Arabidopsis thaliana OCP3 – Protein OVEREXPRESSOR OF CATIONIC PEROXIDASE 3

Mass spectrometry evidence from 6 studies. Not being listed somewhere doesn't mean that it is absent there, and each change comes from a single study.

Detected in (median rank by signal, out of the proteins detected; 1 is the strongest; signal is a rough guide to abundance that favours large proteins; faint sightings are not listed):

- seedling	no. 2600 of 6000 (4 studies, 1800 to 4100)

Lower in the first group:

- snap33-1 mutant vs wild type, in 12-day-old Arabidopsis thaliana seedlings: 3.3× (n=3)
- carbon starvation vs control with carbon, in Arabidopsis thaliana Col-0 plants: 1.7× (n=4)
- nitrogen starvation vs control with nitrogen, in Arabidopsis thaliana Col-0 plants: 4.7× (n=4)
- carbon starvation vs control with carbon, in atg5 knockout, in Arabidopsis thaliana plants: 5.1× (n=4)
- nitrogen starvation vs control with nitrogen, in atg5 knockout, in Arabidopsis thaliana plants: quantified only in atg5 control (n=4)
- carbon starvation vs control with carbon, in atg7 knockout, in Arabidopsis thaliana plants: 4.9× (n=4)